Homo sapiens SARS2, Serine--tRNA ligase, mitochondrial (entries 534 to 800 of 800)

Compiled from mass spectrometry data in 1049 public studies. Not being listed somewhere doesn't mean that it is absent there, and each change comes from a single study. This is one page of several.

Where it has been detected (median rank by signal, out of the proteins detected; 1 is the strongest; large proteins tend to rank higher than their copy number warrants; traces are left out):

pluripotent stem cell-derived neurons  rank 2400 of 4100 (1 study)
liver endothelial cells  rank 3500 of 8400 (1 study)
high-grade glioma  rank 2600 of 4600 (1 study)
umbilical vein endothelial cells  rank 2900 of 5900 (3 studies, 2800 to 3300)
olfactory mucosa  rank 2200 of 3300 (1 study)
JeKo-1 cells  rank 2900 of 5500 (1 study)
Burkitt lymphoma tumor  rank 2700 of 4900 (1 study)
bronchial epithelial cells (Homo sapiens with Severe acute respiratory syndrome-related coronavirus)  rank 2800 of 5400 (1 study)
OCI-Ly1 cells  rank 3400 of 7900 (1 study)
placenta barrier model  rank 3300 of 7000 (1 study)
T-ALL cells  rank 3400 of 7500 (1 study)
P12-ICHIKAWA cells  rank 2200 of 3300 (1 study)
2102Ep cells  rank 2200 of 3200 (1 study)
monocyte-derived mature dendritic cells (Homo sapiens with Human alphaherpesvirus 2)  rank 2400 of 3900 (1 study)
HSB-2 cells  rank 2300 of 3300 (1 study)
DKFZ-BT66 cells  rank 3000 of 5700 (1 study)
RKO cells  rank 3300 of 7000 (5 studies, 350 to 5000)
endothelial cells  rank 2600 of 4300 (1 study)
patient-derived glioblastoma cells  rank 2500 of 4100 (1 study)
monocyte-derived macrophages  rank 3000 of 5800 (5 studies, 1800 to 3100)
intermediate monocytes  rank 2500 of 4100 (1 study)
U-87 MG cells  rank 3400 of 7400 (3 studies, 1600 to 4300)
RPTEC/TERT1 cells  rank 2500 of 4000 (1 study)
lung endothelial cells  rank 3600 of 8500 (1 study)
honeycomb cyst airway  rank 2400 of 3500 (1 study)
Capan-2 cells  rank 2800 of 4900 (1 study)
imBMEP-A cells  rank 2300 of 3500 (1 study)
bile duct  rank 2700 of 4600 (1 study)
mature monocyte-derived dendritic cells  rank 2400 of 3800 (1 study)
SCaBER cells  rank 2900 of 5400 (1 study)
bronchial epithelial cells (Homo sapiens with Severe acute respiratory syndrome coronavirus 2)  rank 2900 of 5400 (1 study)
giant cell tumor of bone cells  rank 3300 of 7000 (1 study)
kidney endothelial cells  rank 3700 of 8500 (1 study)
BLM cells  rank 3500 of 7700 (1 study)
HFF-1 cells  rank 3400 of 7200 (2 studies, 3000 to 3800)
dermal fibroblasts  rank 3100 of 5900 (5 studies, 2900 to 3700)
brain organoids (Homo sapiens with Oropouche virus)  rank 2900 of 5200 (1 study)
double-positive cells  rank 3100 of 5800 (1 study)
Ishikawa cells  rank 3000 of 5400 (2 studies, 2600 to 3400)
SNU-387 cells  rank 3300 of 6300 (2 studies, 3200 to 3300)
mature monocyte-derived dendritic cells (Homo sapiens with human herpesvirus 1)  rank 2500 of 3800 (1 study)
microglia  rank 3500 of 7200 (1 study)
mature monocyte-derived dendritic cells (Homo sapiens with human herpesvirus 2)  rank 2600 of 3800 (1 study)
vertebra bone marrow  rank 3100 of 5400 (1 study)
urinary bladder  rank 2800 of 4600 (1 study)
SK-N-BE(2) cells  rank 3400 of 6600 (2 studies, 2600 to 4100)
neurons  rank 3200 of 5800 (1 study)
HEK293A cells  rank 2800 of 4400 (1 study)
monocyte-derived mature dendritic cells (Homo sapiens with Human alphaherpesvirus 1)  rank 2600 of 3900 (1 study)
SK-MEL-147 cells  rank 3700 of 8000 (1 study)
MRC-5 cells  rank 3200 of 5900 (1 study)
Huh7 xenograft tumor (Homo sapiens with Mus musculus)  rank 2800 of 4400 (1 study)
HaCaT cells  rank 3800 of 8400 (3 studies, 2800 to 5900)
blood outgrowth endothelial cells  rank 3800 of 8300 (1 study)
RCC4 cells  rank 3300 of 6300 (1 study)
hESC-derived organoids  rank 3600 of 7200 (1 study)
HMy2.C1R cells  rank 3700 of 7700 (1 study)
BeWo b30 cells  rank 2700 of 4000 (1 study)
cardiac endothelial cells  rank 3900 of 8400 (1 study)
EGI-1 cells  rank 3200 of 5800 (1 study)
MRC-5 cells (Homo sapiens with Simian adenovirus Y25 with Severe acute respiratory syndrome coronavirus 2)  rank 3300 of 5900 (1 study)
SK-MEL-239 cells  rank 2900 of 4700 (1 study)
midbrain organoids  rank 3400 of 6300 (1 study)
HFF-1 cells (Homo sapiens with Human betaherpesvirus 5)  rank 3000 of 5100 (1 study)
N/TERT keratinocytes  rank 3000 of 4700 (1 study)
T2 cells  rank 3000 of 4700 (1 study)
NCI-H1975 cells  rank 3900 of 7900 (1 study)
intracellular in epithelial cells (Pseudomonas aeruginosa with Homo sapiens)  rank 2900 of 4200 (1 study)
sperm  rank 3100 of 5000 (3 studies, 2300 to 3500)
lung microvascular endothelial cells  rank 3000 of 4600 (1 study)
PC-3 cells  rank 3800 of 7200 (6 studies, 3000 to 5100)
DKFZ-BT40 cells  rank 3400 of 5600 (1 study)
HPAF-II cells  rank 3100 of 4900 (1 study)
HPNE cells  rank 3200 of 4900 (1 study)
SK-N-BE(2)-C cells  rank 3100 of 4700 (1 study)
BJ-5ta cells  rank 3700 of 6400 (1 study)
DLD-1 cells  rank 4300 of 8900 (3 studies, 1000 to 4400)
anterior lens capsule  rank 3400 of 5500 (1 study)
MFM223 and MDA-MB-231 cells  rank 3900 of 6900 (1 study)
ARPE-19 cells  rank 3800 of 6600 (2 studies, 3000 to 4600)
IMR-90 cells  rank 4000 of 7500 (1 study)
pelvis bone marrow  rank 3500 of 5500 (1 study)
oral squamous cell carcinoma  rank 3200 of 4600 (1 study)
hepatic stellate cells  rank 3800 of 6400 (1 study)
fibroblasts (Homo sapiens with Murine respirovirus)  rank 4100 of 7300 (1 study)
tumor pericytes  rank 3600 of 5600 (1 study)
iPSC-derived midbrain progenitor cells  rank 4000 of 6700 (1 study)
HFFF-TERT fibroblasts (Homo sapiens with human cytomegalovirus)  rank 4100 of 7300 (1 study)
SUM159PT cells  rank 3600 of 5600 (5 studies, 1900 to 4500)
liver sinusoidal endothelial cells  rank 4000 of 6800 (1 study)
pelvis  rank 3600 of 5400 (1 study)
osteosarcoma cells  rank 4200 of 7100 (1 study)
pancreatic stroma  rank 3700 of 5300 (1 study)
HaCaT cells (Homo sapiens with Human alphaherpesvirus 1)  rank 3900 of 5800 (1 study)
Ewing sarcoma cells  rank 4400 of 7300 (1 study)
HFFF-TERT fibroblasts  rank 4200 of 6900 (2 studies, 3800 to 4700)
pancreatic tumor  rank 4700 of 8200 (2 studies, 3200 to 6200)
NCI-H1568 cells  rank 4400 of 7200 (1 study)
vertebra  rank 3900 of 5700 (1 study)
HFFF-TERT fibroblasts (Homo sapiens with Vaccinia virus)  rank 4400 of 6900 (2 studies, 4000 to 4800)
thoracic aorta  rank 4400 of 6800 (1 study)
articular chondrocytes  rank 4600 of 7200 (1 study)
iPSC-derived retinal pigment epithelium  rank 4700 of 7600 (1 study)
head and neck squamous cell carcinoma tumor  rank 5200 of 9200 (1 study)
MEL202 R625G-DEG cells  rank 4800 of 7900 (1 study)
GAMG cells  rank 4600 of 7000 (2 studies, 4400 to 4800)
LM2 cells  rank 4800 of 7400 (1 study)
bone marrow mesenchymal stem cells  rank 4800 of 7100 (1 study)

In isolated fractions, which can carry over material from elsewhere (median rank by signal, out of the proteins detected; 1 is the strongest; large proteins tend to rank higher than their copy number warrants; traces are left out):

K562 cells, mitochondria  rank 190 of 3100 (1 study)
U2OS cells, mitochondria  rank 180 of 2100 (1 study)
SH-SY5Y cells, mitochondria  rank 260 of 3000 (1 study)
HCT116 cells, mitochondria  rank 170 of 1000 (1 study)
HEK293 cells, mitochondria  rank 300 of 2900 (7 studies, 99 to 1800)
liver, mitochondria  rank 130 of 480 (1 study)
MOLM-13 cells, mitochondria  rank 350 of 2100 (1 study)
HEK293T cells, mitochondria  rank 410 of 2800 (3 studies, 320 to 710)
K562 cells, mitochondria insoluble fraction  rank 410 of 2700 (1 study)
MDS-L cells, nucleus  rank 410 of 2400 (1 study)
induced pluripotent stem cells, mitochondria-enriched membranes  rank 520 of 3300 (1 study)
HAP1 cells, mitochondria  rank 480 of 2700 (1 study)
angular gyrus, sarkosyl-insoluble fraction  rank 840 of 7500 (1 study)
iPSC-derived motor neurons, synaptosomes  rank 600 of 3300 (1 study)
HEK293 cells, exported nanoparticle-condensate complexes  rank 540 of 2500 (1 study)
cerebral cortex, sarkosyl-insoluble fraction  rank 470 of 1800 (1 study)
K562 cells, mitochondria soluble fraction  rank 540 of 2200 (1 study)
PC-3 cells, membranes  rank 820 of 4600 (1 study)
HEK293 cells, soluble fraction  rank 870 of 4300 (1 study)
fibroblasts, mitochondria  rank 650 of 2300 (1 study)
U2OS cells, mitochondrial membranes  rank 840 of 3600 (1 study)
iPSC-derived cortical neurons, insoluble fraction  rank 840 of 3200 (1 study)
HCT116 cells, nucleus  rank 1000 of 4700 (1 study)
U2OS cells, mitochondria-enriched membranes  rank 960 of 3900 (1 study)
angular gyrus, Sarkosyl-soluble fraction  rank 1000 of 4000 (1 study)
retinal pigment epithelium, mitochondria-enriched fraction  rank 1000 of 4100 (1 study)
MDA-MB-231 cells, membranes  rank 1100 of 4300 (1 study)
cerebral cortex, synaptoneurosomes  rank 1300 of 5400 (1 study)
retina, lysis buffer extract  rank 1200 of 4400 (1 study)
brain white matter, myelin  rank 1300 of 4600 (1 study)
kidney organoids, cellular fraction  rank 1200 of 4100 (1 study)
spinal cord, synaptoneurosomes  rank 1600 of 5500 (1 study)
glioblastoma cells, mitochondria-associated membranes  rank 1900 of 7500 (1 study)
metastatic melanoma tissue, extracellular vesicles  rank 1800 of 6000 (1 study)

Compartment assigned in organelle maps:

mitochondrion  U2OS cells, Flp-In 293 cells, MRC-5 cells, fibroblasts, HEK293 cells, THP-1 cells, iNeurons, iPSC-CMs, CFBE41o- cells, A549 cells

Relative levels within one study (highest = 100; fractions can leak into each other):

biliary tract cancer cell lines 100, ovary cancer cell lines 96, prostate cancer cell lines 79, pancreas cancer cell lines 77, down to central nervous system cancer cell lines 40
MDA-MB-157 cells 100, HCC1419 cells 86, BT-20 cells 75, CAL-51 cells 74, down to SUM149PT cells 49
HCC1599 cells 100, HCC2157 cells 58, MDA-MB-231 cells 58, SUM185PE cells 52, down to HCC1937 cells 38
hepatocytes 100, Kupffer cells 37, hepatic stellate cells 12, liver sinusoidal endothelial cells 12
induced pluripotent stem cells 100, embryoid bodies 77, foreskin fibroblasts 41
induced pluripotent stem cells 100, HT-29 cells 71, RKO cells 29
embryoid bodies 100, embryonic stem cells 97, foreskin fibroblasts 58
HL-60 cells 100, HEL92.1.7 cells 99, UT-7 cells 97, MV4-11 cells 85, down to MM1 cells 25
SU.86.86 cells 100, COR-L24 cells 15, TT cells 10, KYSE-270 cells 5
HCT116 cells 100, U2OS cells 90, HEK293T cells 63, RPE1 cells 56
Hep3B cells 100, Huh7 cells 72, HuH-1 cells 69, HepG2 cells 65, down to SNU-387 cells 17
SK-MEL-2 cells 100, K562 cells 76, MCF7 cells 69, Jurkat cells 54, down to NCI-H1975 cells 38
PANC-1 cells 100, HPAC cells 46, AsPC-1 cells 40, Panc 10.05 cells 32, down to SW1990 cells 20
LNCaP cells 100, A549 cells 96, Jurkat cells 77, HepG2 cells 64, down to RKO cells 20
Hep3B cells 100, Huh7 cells 72, HuH-1 cells 70, HepG2 cells 65, down to SNU-387 cells 17
NIH:OVCAR-3 cells 100, CaOV3 cells 88, KURAMOCHI cells 85, OVSAHO cells 36, down to ES-2 cells 9
fractions of neural stem cells: nucleus 100, cytosol 49, whole 47
MOLM-16 cells 100, NOMO-1 cells 55, K562 cells 50
fractions of HEK293T cells: SEC61b-positive ER membrane vesicles 100, whole 35, microsomes 26
fractions of MDA-MB-231 cells: motile vesicles 100, blebbisomes 61, large extracellular vesicles 19, small extracellular vesicles 10

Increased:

dBET6-resistant vs parental, in human A1847 ovarian cancer cells: 1.8x (n=4)
30 days of differentiation vs undifferentiated stem cells, in human neocortex-derived neuroepithelial stem cell cultures: 3.4x (n=3)
90 days of differentiation vs undifferentiated stem cells, in human neocortex-derived neuroepithelial stem cell cultures: 3.3x (n=3)
rosiglitazone vs solvent control, in adipocytes differentiated in culture from stromal vascular fraction cells of human subcutaneous adipose tissue: 4x (n=7)
invasive carcinoma vs FOXJ1-negative epithelium, in laser-microdissected epithelial cells from human fallopian tube lesions and high-grade serous carcinoma: 2.4x (n=6)
hypoxia (1% O2, 1 week) vs normoxia (21% O2), in human HEK293 wild-type cells: 1.7x (n=3)
NDUFS2 knockout vs wild type, in human HEK293T cells: 1.5x (n=3)
venetoclax-azacitidine resistant subline vs parental, in human HL-60 acute myeloid leukemia cells: 1.8x (n=4)
narciclasine (24 h) vs DMSO, in human HMC3 microglial cells: 1.9x (n=3)
Torin2 (24 h) vs DMSO, in human HMC3 microglial cells: 1.8x (n=3)
iPSC 201B7 vs parental dermal fibroblasts, in human induced pluripotent stem cells 201B7 vs human dermal fibroblasts HDF1388 in culture: 3x (n=3)
day 60 vs day 5 of maturation, cTnC D65A mutant, in human iPSC-derived cardiomyocytes: 1.6x (n=3)
day 13 of differentiation vs day 0 iPSCs, in human Ff-I01 iPSCs differentiated into hepatocyte-like cells in 2D culture: 1.3x (n=3)
day 17 of differentiation vs day 0 iPSCs, in human Ff-I01 iPSCs differentiated into hepatocyte-like cells in 2D culture: 2x (n=2)
imatinib-resistant ImR vs parental K562, both drug-free, in human K562 chronic myeloid leukemia cells and their imatinib-resistant derivative ImR: 1.4x (n=4)
differentiation day 2 (48 h) vs proliferating myoblasts (day -1), in immortalized human KM155C25 skeletal muscle satellite cells: 1.4x (n=3)
differentiation day 3 (72 h) vs proliferating myoblasts (day -1), in immortalized human KM155C25 skeletal muscle satellite cells: 1.5x (n=3)
differentiation day 4 (96 h) vs proliferating myoblasts (day -1), in immortalized human KM155C25 skeletal muscle satellite cells: 1.6x (n=3)
compound T (48 h) vs DMSO, in human LNCaP cells: 1.7x (n=3)
palbociclib (7 days) vs DMSO, in serum-free culture medium of human MDA-MB-231 breast cancer cells: 1.9x (n=3)
day 59 duct-like organoids vs day 13 pancreatic progenitors, in pancreatic cells differentiated in vitro from human embryonic stem cell line HUES8: 1.4x (n=3)
500 nM brequinar (7 days) vs DMSO, in human PaTu-8902 pancreatic cancer cells: 1.3x (n=3)
day 18 vs day 0 of neuronal induction, 2D culture, in human ReNcell neural stem cells differentiated into neurons: 1.3x (n=2)
day 18 vs day 0 of neuronal induction, 3D culture, in human ReNcell neural stem cells differentiated into neurons: 1.4x (n=2)
differentiation for 10 days vs undifferentiated, wild type, in human SH-SY5Y neuroblastoma cells: 1.8x (n=3)
MVA infection (12 h) vs mock-infected (12 h), in PMA-differentiated human THP-1 macrophages: 1.4x (n=2)
MVA infection with cytosine arabinoside (12 h) vs mock-infected (12 h), in PMA-differentiated human THP-1 macrophages: 1.4x (n=2)
PMA-differentiated M0 macrophages vs undifferentiated THP-1 monocytes, in PMA-differentiated human THP-1 macrophages vs human THP-1 cells: 1.5x (n=3)
aging vs control, in human WI-38 fibroblast cells: 1.5x

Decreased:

PeS-9 (4 µM, 48 h) vs DMSO vehicle, in human 22Rv1 prostate cancer cells: 1.5x (n=3)
22Rv1 prostate cancer cells vs benign RWPE-1 cells, both in MEM, in human 22Rv1 prostate cancer cells vs human RWPE-1 benign prostate epithelial cells: 1.6x (n=3)
SARS-CoV-2 infection vs mock, in primary human brain astrocytes cultured from healthy cortical tissue: 2.2x (n=3)
HIV-1 and SARS-CoV-2 co-infection vs mock, in primary human brain astrocytes cultured from healthy cortical tissue: 2.4x (n=3)
EBV infection (2 days) vs uninfected, in primary B cells isolated from human peripheral blood and cultured: 1.6x (n=3)
EBV infection (4 days) vs uninfected, in primary B cells isolated from human peripheral blood and cultured: 1.7x (n=3)
EBV infection (7 days) vs uninfected, in primary B cells isolated from human peripheral blood and cultured: 1.7x (n=3)
EBV infection (14 days) vs uninfected, in primary B cells isolated from human peripheral blood and cultured: 1.7x (n=3)
EBV infection (28 days) vs uninfected, in primary B cells isolated from human peripheral blood and cultured: 1.7x (n=3)
c9+FTLD-TDP vs healthy control, in brain tissue from human donors: 1.8x (n=10)
BT-549 triple-negative breast cancer cells vs non-tumorigenic MCF-10A cells, in human BT-549 breast cancer cells vs human MCF-10A breast epithelial cells: 7x (n=9)
colorectal cancer vs adenoma, in colorectal carcinoma tissue vs colorectal adenoma tissue: 1.7x (n=30)
covalent PIN1 inhibitor CL71 vs DMSO, in cultured human cells: 1.4x (n=2)
embryoid bodies vs iPSCs, in embryoid bodies differentiated from human hi12 iPSCs vs human hi12 induced pluripotent stem cells: 1.3x (n=3)
cerebral amyloid angiopathy vs non-demented controls (Braak 0-3), in frontal cortex tissue homogenates from human donors: 1.7x (n=5)
ADAM12S overexpression vs ZsGreen control, in human H1688 small cell lung cancer cells stably expressing ZsGreen: 1.9x (n=3)
BRG1 knockout after 8 months vs early time point, in human HCT116 colorectal cancer cells: 1.3x (n=2)
COX6B1 knockout vs wild type, in human HEK293 cells: 2.2x (n=3)
ATP5F1B knockout vs wild type, in human HEK293 cells: 1.5x (n=3)
MLN4924 vs DMSO in cysteine-free medium, in human HEK293T cells: 2.2x (n=4)
elesclomol with CuCl2 vs vehicle (DMSO), in human HT-1080 fibrosarcoma cells: 1.9x (n=3)
50 µM mitragynine (24 h) vs DMSO vehicle, in human HT-29 colorectal adenocarcinoma cells: 1.6x (n=5)
hydrogen peroxide (2 h, lysed 24 h later) vs untreated, in proliferative early-passage human IMR90 lung fibroblasts: 1.6x (n=3)
day 4 vs day 0 of neuronal differentiation, in H9 human embryonic stem cells differentiating into induced neurons by NGN2 induction: 1.4x (n=2)
day 6 vs day 0 of neuronal differentiation, in H9 human embryonic stem cells differentiating into induced neurons by NGN2 induction: 1.6x (n=2)
day 8 vs day 0 of neuronal differentiation, in H9 human embryonic stem cells differentiating into induced neurons by NGN2 induction: 1.6x (n=2)
day 10 vs day 0 of neuronal differentiation, in H9 human embryonic stem cells differentiating into induced neurons by NGN2 induction: 1.6x (n=2)
day 12 vs day 0 of neuronal differentiation, in H9 human embryonic stem cells differentiating into induced neurons by NGN2 induction: 1.9x (n=2)
9 days of differentiation vs undifferentiated iPSCs, in human iPSC-derived NGN2-induced glial-free excitatory neurons (igNeurons) differentiated from iPSCs: 2.7x (n=3)
day 40 neurons vs undifferentiated iPSCs, in human iPSC-derived NGN2-induced glial-free excitatory neurons (igNeurons) differentiated from iPSCs: 1.5x (n=3)
Crohn's disease vs healthy control, in intestinal biopsies (ileum or colon) from newly diagnosed, treatment-naive patients and healthy controls: 2.2x (n=67)
iPSC-derived endothelial cells (day 21) vs undifferentiated iPSCs, in human iPSC-derived endothelial cells vs human induced pluripotent stem cells: 2.1x (n=3)
MYLIP knockdown vs non-targeting control, in lysosomes isolated by Lyso-IP from human K562 CRISPRi cells (total lysosomal extract): 1.4x (n=3)
TR-57 (150 nM, 48 h) vs DMSO vehicle, in human MDA-MB-231 triple-negative breast cancer cells: 2.8x (n=11)
MDA-MB-231 triple-negative breast cancer cells vs non-tumorigenic MCF-10A cells, in human MDA-MB-231 breast cancer cells vs human MCF-10A breast epithelial cells: 2x (n=9)
Plasmax vs DMEM culture medium, in human MDA-MB-231BR breast cancer cells: quantified only in DMEM (n=3)
CPYPP (10 µM, 24 h) vs untreated, in human MDA-MB-435 cells: 1.9x (n=2)
day 21 neural stem cells vs day 0 iPSCs, in 3D neural stem cell spheroids derived from human SBAD2 iPSCs by neural induction vs human SBAD2 induced pluripotent stem cells: 1.7x (n=5)
PC3 prostate cancer cells vs benign RWPE-1 cells, both in MEM, in human PC3 prostate cancer cells vs human RWPE-1 benign prostate epithelial cells: 2.8x (n=3)
7 days after wounding vs 1 day after wounding, in full-thickness skin biopsies from leg wounds of healthy older adults: 1.6x (n=14)

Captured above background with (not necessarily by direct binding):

DHX15 pull-down vs control IgG, in immunoprecipitates from cultured human cells carrying a control Renilla sgRNA: 4x (n=3)
IQGAP3 promoter region 1 DNA pull-down vs control pull-down, in biotinylated DNA pull-downs from nuclear extracts of human glioblastoma stem cells: 5x (n=2)
GSE1-V5 pull-down vs untagged control pull-down, both etoposide-treated, in anti-V5 pull-downs from human HAP1 cells: quantified only in GSE1-V5 etoposide (n=3)
EHMT2-BirA*Flag pull-down vs BirA*Flag alone, in streptavidin pull-downs from human HEK293 cells: 4.9x (n=3)
wild-type GATAD1 pull-down vs non-induced control, in anti-FLAG pull-downs from human Flp-In T-REx HEK-293 cells expressing BirA-FLAG-GATAD1: 2.2x (n=3)
MTS-APEX2 labelling pull-down vs negative control, in streptavidin pull-downs of biotin-labelled proteins from human HEK293 cells expressing mitochondrial matrix-targeted APEX2: 22x (n=3)
eGFP-FAN1 pull-down vs parental cells without GFP-FAN1, in GFP-Trap pull-downs from nuclear-enriched extracts of human HEK293 Flp-In T-REx cells: 9.1x (n=4)
anti-TOMM20 antibody vs control IgG, in antibody-guided proximity-labeling pull-downs from human HEK293T cells: 7x (n=3)
Flag-YTHDC1 pull-down vs empty vector pull-down, in anti-FLAG pull-downs from human HEK293T cells: 6.5x (n=3)
PRICKLE2 miniTurboID vs miniTurboID alone, in streptavidin pull-downs of biotinylated proteins from human HEK293 T-REx cells expressing miniTurboID-V5: 4.3x (n=5)
HA-Ub-PA probe pull-down vs no-probe control, in anti-HA pull-downs from human SH-SY5Y neuroblastoma cell lysates: 2.3x (n=2)
NS2A BioID vs negative control, in BioID proximity-labelled proteins from human T-REx HEK293 cells: 6.8x (n=3)

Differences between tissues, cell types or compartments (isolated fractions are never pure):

membrane/organelle fraction vs cytosol, resting cells, in Homo sapiens CD4+ T cells: 3.7x higher (n=3)
isolated cerebral vessels vs bulk cortical tissue, in cortical brain tissue of healthy adult humans: 2.2x lower (n=4)
nucleus vs cytoplasm in mock-infected cells, in Homo sapiens cultured cells: 6.9x lower (n=4)
embryonic stem cells vs foreskin fibroblasts, in Homo sapiens: 2.3x higher (n=3)
fibroblasts vs iPSCs, in Homo sapiens: 2.4x lower (n=3)
foreskin fibroblasts vs H9 embryonic stem cells, in Homo sapiens: 1.7x lower (n=3)
foreskin fibroblasts vs HS980 embryonic stem cells, in Homo sapiens: 1.6x lower (n=3)
HCT116 vs HCT15 cells, both with BSA vehicle, in Homo sapiens: 4.8x higher (n=6)
nuclear fraction vs cytoplasmic fraction, in Homo sapiens HEK293F cells: 2x lower (n=4)
hepatic stellate cells vs hepatocytes, in Homo sapiens: 7.3x lower (n=3)
HepG2 cells vs PH5CH hepatocytes, in Homo sapiens: 2.5x higher (n=3)
HLE cells vs PH5CH hepatocytes, in Homo sapiens: 1.6x higher (n=3)
HT-29 cells vs iPSCs, in Homo sapiens: 1.4x lower (n=3)
Huh-7 Lunet hepatoma cells vs HEK293 cells, in Homo sapiens: 4x higher (n=4)
HUVECs vs iPSCs, in Homo sapiens: 2.2x lower (n=3)
KURAMOCHI vs OVSAHO cells, in Homo sapiens: 2.3x higher (n=6)
liver sinusoidal endothelial cells vs hepatocytes, in Homo sapiens: 8.6x lower (n=3)
MCF-7 vs HEK293 cells, in Homo sapiens: 1.6x lower (n=3)
MoVes vs small EVs, in extracellular vesicles from human MDA-MB-231 breast cancer cells: 10x higher (n=3)
nucleus vs whole cell input, in human neural stem cells: 1.9x higher (n=4)
nucleus vs cytosol, in human neural stem cells: 1.9x higher (n=4)
RKO cells vs iPSCs, in Homo sapiens: 3.4x lower (n=3)

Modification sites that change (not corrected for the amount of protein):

Y52 phosphotyrosine (Q9NP81): CRP-XL (10 µg/ml, 5 min) vs resting, in washed blood platelets from healthy adult volunteers: 1.3x lower (n=5)